**UFSP2 (Ufm1-specific protease 2) in Homo sapiens (entries 1 to 278 of 557)**

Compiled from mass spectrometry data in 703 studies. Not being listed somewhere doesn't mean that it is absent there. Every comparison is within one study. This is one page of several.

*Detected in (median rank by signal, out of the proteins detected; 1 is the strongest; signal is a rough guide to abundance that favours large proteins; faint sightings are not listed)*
BJ fibroblasts  no. 560 of 2500 (1 study)
OV231 cells  no. 1100 of 7200 (1 study)
NCI-H929 cells  no. 1400 of 8500 (1 study)
MKN45 cells  no. 870 of 2400 (1 study)
organotypic epidermis  no. 1400 of 6700 (1 study)
oocytes  no. 800 of 1900 (1 study)
2-cell embryo  no. 1400 of 6100 (1 study)
pancreas  no. 1300 of 4500 (5 studies, 820 to 3300)
SU.86.86 cells  no. 1700 of 7900 (1 study)
D283 Med cells  no. 1900 of 9600 (1 study)
LS174T cells  no. 1500 of 6000 (1 study)
germinal vesicle oocytes  no. 1500 of 6000 (1 study)
proximal tubular epithelial cells  no. 1700 of 6400 (1 study)
hepatic stellate cells  no. 1700 of 6400 (1 study)
diffuse intrinsic pontine glioma cells  no. 1300 of 3300 (1 study)
articular chondrocytes  no. 1900 of 7200 (1 study)
astrocytes  no. 1600 of 5600 (1 study)
differentiated neural progenitor cells  no. 1700 of 5900 (1 study)
prostate tumor orthograft (Homo sapiens with Mus musculus)  no. 1200 of 3000 (1 study)
exocrine pancreas  no. 1700 of 5800 (2 studies, 1400 to 2000)
MDA-MB-231-LM2 cells  no. 1700 of 5600 (1 study)
glioblastoma stem cells  no. 1100 of 2500 (1 study)
NUGC-4 cells  no. 1100 of 2300 (1 study)
pericytes  no. 1900 of 6500 (1 study)
bile duct  no. 1600 of 4600 (1 study)
U-87 MG cells  no. 2000 of 7400 (3 studies, 750 to 2900)
H460 cells  no. 1900 of 6500 (1 study)
TT cells  no. 2200 of 8100 (1 study)
neural progenitor cells  no. 2100 of 7300 (3 studies, 1600 to 3200)
GSC456 glioblastoma stem cells  no. 2100 of 7000 (1 study)
OV81.2 cells  no. 2100 of 7200 (1 study)
adrenal medulla  no. 1200 of 2400 (1 study)
low-grade serous ovarian cancer cells  no. 1500 of 3400 (1 study)
LS180 cells  no. 2600 of 11000 (1 study)
craniopharyngioma  no. 1500 of 3600 (1 study)
OVCAR-3 cells  no. 2400 of 8700 (2 studies, 1700 to 3000)
lentoid bodies  no. 2400 of 8700 (1 study)
1321N1 cells  no. 2700 of 11000 (1 study)
OECM-1 cells  no. 2100 of 6700 (1 study)
astrocytes (Homo sapiens with Human immunodeficiency virus 1 with Severe acute respiratory syndrome coronavirus 2)  no. 2000 of 5600 (1 study)
adrenal gland  no. 2100 of 6300 (3 studies, 2000 to 2500)
kidney tubulointerstitium  no. 2200 of 6800 (1 study)
MDA-MB-468 cells  no. 2100 of 6200 (4 studies, 1700 to 3100)
hepatocytes  no. 1700 of 3800 (6 studies, 1400 to 1900)
H441 cells  no. 2400 of 7700 (2 studies, 1900 to 2900)
liver  no. 1900 of 4800 (16 studies, middle half 1700 to 2200)
astrocytes (Homo sapiens with Severe acute respiratory syndrome coronavirus 2)  no. 2000 of 5600 (1 study)
placenta barrier model  no. 2300 of 7000 (1 study)
mammary xenograft tumor (Homo sapiens with Mus musculus)  no. 2400 of 8100 (1 study)
HMC3 cells  no. 2400 of 8100 (2 studies, 2000 to 2900)
iPSC-derived endothelial cells  no. 2200 of 6700 (1 study)
HCCLM3 cells  no. 2100 of 5800 (1 study)
OVCAR-8 cells  no. 2100 of 6000 (1 study)
Flp-In T-REx 293 cells  no. 2500 of 8300 (1 study)
HFF-1 cells (Homo sapiens with Human betaherpesvirus 5)  no. 1900 of 5100 (1 study)
NCI-H292 cells  no. 2100 of 6000 (1 study)
right atrial appendage  no. 1700 of 3900 (1 study)
exocrine pancreas parenchyma  no. 2100 of 5900 (1 study)
coronary artery smooth muscle cells  no. 1800 of 4000 (1 study)
SK-BR-3 cells  no. 1800 of 4400 (2 studies, 1800 to 1900)
Hs 578T cells  no. 2100 of 5600 (2 studies, 1700 to 2500)
SW1990 cells  no. 2300 of 7000 (1 study)
NB1 cells  no. 2600 of 8300 (2 studies)
HFFF-TERT fibroblasts (Homo sapiens with human cytomegalovirus)  no. 2100 of 5800 (1 study)
granulosa cells  no. 1900 of 4600 (3 studies, 1300 to 2000)
451Lu cells  no. 1800 of 4000 (1 study)
iPSC-derived cardiac cells  no. 2400 of 6800 (1 study)
jejunal enterocytes  no. 2200 of 6200 (1 study)
bladder cancer cell lines  no. 2000 of 4900 (1 study)
A549-ACE2 cells  no. 2300 of 6300 (1 study)
heart left ventricle  no. 2400 of 6800 (2 studies, 1600 to 3100)
NCI-H660 cells  no. 2800 of 9500 (1 study)
skin organoid epidermis  no. 2400 of 7100 (1 study)
induced hepatocytes  no. 2200 of 5900 (1 study)
A-498 cells  no. 2500 of 7400 (1 study)
BT12 cells  no. 1400 of 2400 (1 study)
Calu-3 cells (Homo sapiens with Severe acute respiratory syndrome coronavirus 2)  no. 2500 of 7400 (4 studies, 2000 to 3500)
cultured breast cell line  no. 2400 of 6900 (1 study)
double-positive cells  no. 2200 of 5800 (1 study)
iPSC-derived astrocytes  no. 2400 of 6800 (4 studies, 1600 to 3400)
N/TERT-1 keratinocytes  no. 2500 of 6900 (1 study)
KYSE-270 cells  no. 2700 of 8300 (1 study)
induced pluripotent stem cells  no. 2600 of 7700 (15 studies, middle half 2500 to 3200)
cultured cancer cells  no. 2800 of 8300 (1 study)
iPSC-derived macrophages  no. 2200 of 5300 (3 studies, 1700 to 2900)
MM.1S cells  no. 2300 of 5900 (7 studies, 1200 to 3900)
bone marrow mesenchymal stromal cells  no. 2300 of 5800 (1 study)
Capan-2 cells  no. 2100 of 4900 (1 study)
primary hepatocytes  no. 2300 of 5400 (2 studies, 1900 to 2600)
GP2d cells  no. 2400 of 6200 (1 study)
pericytes (Homo sapiens with Severe acute respiratory syndrome coronavirus 2)  no. 2500 of 6500 (1 study)
COR-L24 cells  no. 2800 of 8500 (1 study)
pericytes (Homo sapiens with Human immunodeficiency virus 1 with Severe acute respiratory syndrome coronavirus 2)  no. 2500 of 6500 (1 study)
TIG-3 cells  no. 2500 of 6700 (1 study)
jejunal enteroids  no. 2500 of 6700 (1 study)
kidney organoids  no. 2000 of 4200 (1 study)
JJN-3 cells  no. 2900 of 8400 (1 study)
Calu-3 cells  no. 2700 of 7400 (2 studies, 2000 to 3400)
synovial fibroblasts  no. 2400 of 6000 (1 study)
prostate cancer organoids  no. 2600 of 7100 (1 study)
SNU-C5 cells (Homo sapiens with Escherichia coli)  no. 3000 of 9100 (1 study)
LNCaP cells  no. 2500 of 6100 (6 studies, 1200 to 4200)
PEO1 cells  no. 2500 of 6300 (1 study)
breast tumor  no. 2200 of 4600 (3 studies, 450 to 3200)
microglia  no. 2700 of 7200 (1 study)
enteroids  no. 2500 of 6300 (1 study)
bone marrow mesenchymal stem cells  no. 2700 of 7100 (1 study)
synovial membrane  no. 2700 of 7000 (1 study)
OPM-2 cells  no. 2900 of 8100 (1 study)
pancreatic islets  no. 2200 of 4700 (3 studies, 1300 to 2800)
HEK293T cells (Homo sapiens with Severe acute respiratory syndrome coronavirus 2)  no. 2300 of 5200 (1 study)
BT-474 cells  no. 2400 of 5600 (3 studies, 1600 to 3300)
ovarian tumor  no. 2800 of 7300 (3 studies, 2700 to 3900)
T47D cells  no. 2300 of 5200 (6 studies, 1900 to 4200)
LS1034 cells  no. 2900 of 7900 (1 study)
intestinal epithelial cell monolayers  no. 2400 of 5500 (1 study)
iPSC-derived dopaminergic neurons  no. 3000 of 8800 (1 study)
NCI-H1568 cells  no. 2700 of 7200 (1 study)
colon submucosa/wall  no. 1800 of 3000 (1 study)
stem cell-derived cerebral organoids  no. 2400 of 5600 (1 study)
pancreatic cancer cells  no. 2500 of 5900 (2 studies, 1500 to 3500)
jejunal mucosa  no. 2600 of 6400 (1 study)
kidney  no. 2100 of 4200 (4 studies, 1700 to 2800)
neurons  no. 2500 of 5800 (1 study)
glioma stem cells  no. 2700 of 7000 (3 studies, 2200 to 3600)
skin fibroblasts  no. 2200 of 4500 (5 studies, 1800 to 5500)
iPSC-derived neural cells  no. 3000 of 8300 (1 study)
OCI-Ly1 cells  no. 2900 of 7900 (1 study)
ARPE-19 cells  no. 3000 of 8300 (1 study)
ERα-CALUX cells  no. 2300 of 4700 (1 study)
skin tumor  no. 2700 of 6500 (1 study)
CuFi-5 cells  no. 2000 of 3700 (1 study)
1BR3-hTERT cells  no. 2800 of 7400 (1 study)
mature monocyte-derived dendritic cells  no. 2000 of 3800 (1 study)
hTERT-BJ-5ta fibroblasts  no. 1600 of 2300 (1 study)
MCF-7 cells  no. 2700 of 6900 (15 studies, middle half 2400 to 3800)
kidney tubular epithelial cells  no. 3200 of 9200 (1 study)
monocyte-derived macrophages  no. 2500 of 5700 (7 studies, 1100 to 3300)
kidney cortex  no. 2600 of 6200 (1 study)
SK-N-BE(2)-C cells  no. 2300 of 4700 (1 study)
gastric cancer cell lines  no. 2900 of 7500 (1 study)
HepAD38 cells  no. 2200 of 4400 (1 study)
HT-1080 cells  no. 2700 of 6600 (2 studies, 2600 to 2900)
limbal epithelial stem cells  no. 2200 of 4100 (1 study)
pancreatic tumor  no. 3100 of 8200 (2 studies, 2100 to 4000)
retinal pigment epithelium  no. 2900 of 7100 (1 study)
BT-20 cells  no. 2600 of 6000 (2 studies, 2100 to 3200)
iPSC-derived neuronal cells  no. 3000 of 7600 (1 study)
neuroblastoma cells  no. 2100 of 3800 (1 study)
DLD-1 cells  no. 3000 of 7800 (4 studies, 2000 to 4100)
cerebral organoids  no. 2800 of 6500 (6 studies, 2400 to 4100)
muscle-tendon tissue  no. 1900 of 3000 (1 study)
embryonic stem cells  no. 3000 of 7200 (5 studies, 2200 to 3800)
right atrium  no. 2500 of 5200 (2 studies, 2500 to 2600)
hepatocyte spheroids  no. 2000 of 3400 (2 studies, 1700 to 2400)
SCC-25 cells  no. 2000 of 3300 (1 study)
Panc 10.05 cells  no. 2600 of 5500 (1 study)
lung adenocarcinoma cells  no. 3000 of 7100 (2 studies, 2700 to 3300)
PEER cells  no. 2100 of 3400 (1 study)
HPAF-II cells  no. 2500 of 4900 (1 study)
esophagus  no. 2800 of 6000 (1 study)
testis  no. 2700 of 5700 (1 study)
BE(2)-C cells  no. 3100 of 7400 (1 study)
neural stem cells  no. 3300 of 8400 (2 studies, 3000 to 3500)
SK-N-BE(2) cells  no. 2900 of 6600 (2 studies, 2600 to 3100)
fibroblasts (Homo sapiens with Human betaherpesvirus 5)  no. 3000 of 6900 (1 study)
SK-MEL-28 cells  no. 3700 of 11000 (1 study)
SNU-C5 cells  no. 3200 of 8000 (1 study)
lung tumor  no. 2700 of 5700 (4 studies, 2300 to 4900)
choroid plexus organoids  no. 2900 of 6300 (1 study)
osteoblasts  no. 3000 of 7100 (1 study)
AMO-1 cells  no. 2600 of 5300 (1 study)
U2OS cells  no. 3000 of 6700 (12 studies, middle half 2700 to 3500)
A549-hACE2 cells  no. 3000 of 6700 (1 study)
HEK293 Flp-In cells  no. 3300 of 8400 (1 study)
iPSC-derived neurons  no. 3100 of 7400 (4 studies, 2400 to 4600)
UPMM2 cells  no. 2000 of 3000 (1 study)
colon mucosa  no. 2600 of 4900 (1 study)
left atrium  no. 2700 of 5300 (1 study)
LM2 cells  no. 3100 of 7400 (1 study)
adipocytes  no. 2200 of 3700 (2 studies, 2000 to 2500)
GAMG cells  no. 3100 of 7000 (2 studies, 2500 to 3600)
umbilical vein endothelial cells  no. 2800 of 5900 (3 studies, 2800 to 3200)
iPSC-derived cardiomyocytes  no. 2900 of 6200 (5 studies, 2100 to 3900)
iPS cells  no. 3100 of 7100 (2 studies, 2800 to 3400)
A375R cells  no. 2800 of 5600 (1 study)
fibroblasts  no. 3000 of 6800 (5 studies, 2100 to 4500)
induced neurons  no. 3200 of 7600 (3 studies, 1400 to 3700)
mesenchymal stem cells  no. 2900 of 6300 (3 studies, 1800 to 4600)
A375 cells  no. 2900 of 6100 (11 studies, middle half 2500 to 3300)
skin mast cells  no. 2000 of 2900 (1 study)
cartilage chondrocytes  no. 2100 of 3100 (1 study)
Caco-2 cells (Homo sapiens with Severe acute respiratory syndrome coronavirus 2)  no. 2700 of 5200 (3 studies, 2700 to 3200)
VCaP cells  no. 3100 of 7100 (1 study)
skeletal muscle  no. 2700 of 5100 (1 study)
A549-hACE2 cells (Homo sapiens with Severe acute respiratory syndrome coronavirus 2)  no. 3000 of 6700 (1 study)
Ramos cells  no. 3000 of 6700 (2 studies, 2700 to 3400)
SeAx cells  no. 2200 of 3500 (1 study)
pancreatic tumor epithelium  no. 2100 of 3200 (1 study)
liver spheroids  no. 2900 of 5900 (1 study)
HEK293T cells  no. 3100 of 6700 (24 studies, middle half 2700 to 3800)
RH36 cells  no. 2400 of 4300 (1 study)
brown adipocytes  no. 2100 of 3100 (1 study)
colorectal cancer organoids  no. 3000 of 6300 (2 studies, 2700 to 3300)
anterior lens capsule  no. 2800 of 5500 (1 study)
brain microvascular endothelial cells  no. 2700 of 5300 (3 studies, 1900 to 2800)
RD cells  no. 3300 of 7700 (2 studies)
SKOV3-IP1 cells  no. 3000 of 6300 (1 study)
urothelial cells  no. 3300 of 7500 (1 study)
mesangial cells  no. 3100 of 6800 (1 study)
pluripotent stem cell-derived neurons  no. 2400 of 4100 (1 study)
nasal mucosa  no. 2400 of 4000 (1 study)
SNU-423 cells  no. 3100 of 6600 (1 study)
HT-29 cells  no. 3400 of 8300 (4 studies, 1500 to 5200)
cortical organoids  no. 2600 of 4900 (4 studies, 2300 to 3400)
T-ALL cells  no. 3300 of 7500 (1 study)
A549 cells (Homo sapiens with Simian adenovirus Y25 with Severe acute respiratory syndrome coronavirus 2)  no. 3000 of 6400 (1 study)
MDA-MB-231 cells  no. 2800 of 5600 (22 studies, middle half 2200 to 3200)
mature monocyte-derived dendritic cells (Homo sapiens with human herpesvirus 2)  no. 2300 of 3800 (1 study)
A549 cells (Homo sapiens with Influenza A virus)  no. 3200 of 7100 (4 studies, 2700 to 3700)
HepG2 cells  no. 3200 of 7200 (15 studies, middle half 2100 to 3600)
myocardium  no. 2900 of 6000 (1 study)
OKF6/TERT1 cells  no. 2400 of 4100 (1 study)
QH cells  no. 2300 of 3500 (1 study)
iPSC-derived myoblasts  no. 2900 of 5700 (1 study)
skin  no. 2300 of 3700 (3 studies, 1500 to 3600)
bone marrow mesenchymal progenitor cells  no. 2200 of 3500 (1 study)
iPSC-derived retinal pigment epithelium  no. 3300 of 7600 (1 study)
placental villi  no. 2200 of 3200 (1 study)
left ventricle  no. 2900 of 5600 (4 studies, 2200 to 3200)
brain  no. 2900 of 5700 (2 studies, 2500 to 3300)
HFF-1 cells  no. 3300 of 7200 (2 studies, 2400 to 4100)
MRC-5 cells  no. 3000 of 5900 (1 study)
A2780 cells  no. 3400 of 7600 (2 studies, 3300 to 3500)
MCF7 and T47D cells  no. 3300 of 7400 (1 study)
bronchial epithelial cells (Homo sapiens with Severe acute respiratory syndrome-related coronavirus)  no. 2800 of 5400 (1 study)
meibomian gland carcinoma cells  no. 2400 of 3800 (1 study)
bronchial epithelial cells  no. 2900 of 5500 (1 study)
renal proximal tubular epithelial cells  no. 3400 of 7500 (1 study)
osteosarcoma cells  no. 3300 of 7100 (1 study)
Caco-2 cells  no. 2700 of 4900 (4 studies, 2300 to 3100)
OE33 cells  no. 2900 of 5500 (1 study)
Hep3B2.1-7 cells  no. 3200 of 6600 (1 study)
giant cell tumor of bone cells  no. 3300 of 7000 (1 study)
Ewing sarcoma xenograft tumors (Homo sapiens with Mus musculus)  no. 2900 of 5600 (1 study)
MCF10A cells  no. 3300 of 7200 (5 studies, 2000 to 3500)
MNT-1 cells  no. 3000 of 5800 (2 studies, 2100 to 3900)
CD8+ CAR-T cells  no. 3100 of 6400 (1 study)
iPSC-derived cortical neurons  no. 2900 of 5500 (2 studies, 2800 to 3000)
urinary bladder  no. 2700 of 4600 (1 study)
MRC-5 cells (Homo sapiens with Simian adenovirus Y25 with Severe acute respiratory syndrome coronavirus 2)  no. 3000 of 5900 (1 study)
urothelial cells (Homo sapiens with BK polyomavirus)  no. 3400 of 7500 (1 study)
HSMM-C3 cells  no. 2500 of 4100 (1 study)
A549-ACE2 cells (Homo sapiens with Severe acute respiratory syndrome coronavirus 2)  no. 3100 of 6000 (2 studies, 2300 to 3900)
K562 cells  no. 3300 of 6900 (16 studies, middle half 2900 to 3800)
LP-1 cells  no. 3600 of 8100 (1 study)
colon cancer cells  no. 3100 of 6100 (1 study)
DKFZ-BT66 cells  no. 3000 of 5700 (1 study)
renal proximal tubular epithelial cells (Homo sapiens with BK polyomavirus)  no. 3500 of 7500 (1 study)
liver sinusoidal endothelial cells  no. 3300 of 6800 (1 study)
SK-N-BE(2) cells (Homo sapiens with Human alphaherpesvirus 3)  no. 3000 of 5600 (1 study)
iPSC-derived astrocytes (Homo sapiens with JC polyomavirus)  no. 3500 of 7600 (1 study)
SH-SY5Y cells  no. 3600 of 8000 (10 studies, middle half 3100 to 4100)
tumor pericytes  no. 3000 of 5600 (1 study)
SW1463 cells  no. 3700 of 8600 (1 study)
HUVEC  no. 3500 of 7500 (4 studies, 3100 to 4600)
SUM159PT cells  no. 3000 of 5600 (5 studies, 2200 to 3700)
telencephalic organoids  no. 3100 of 5900 (1 study)
UM-UC-3 cells  no. 2900 of 5200 (1 study)
PSN1 cells  no. 3800 of 8900 (1 study)
HPNE cells  no. 2800 of 4900 (1 study)
HPAC cells  no. 3200 of 6100 (1 study)
monocyte-derived mature dendritic cells  no. 2500 of 3900 (1 study)
N/TERT keratinocytes  no. 2800 of 4700 (1 study)
skeletal muscle myotubes  no. 2400 of 3600 (1 study)
MOLM-13 cells  no. 3300 of 6600 (2 studies, 2500 to 4100)
MIA PaCa-2 cells  no. 3300 of 6500 (6 studies, 2400 to 4200)
bronchial epithelial cells (Homo sapiens with Severe acute respiratory syndrome coronavirus 2)  no. 3000 of 5400 (1 study)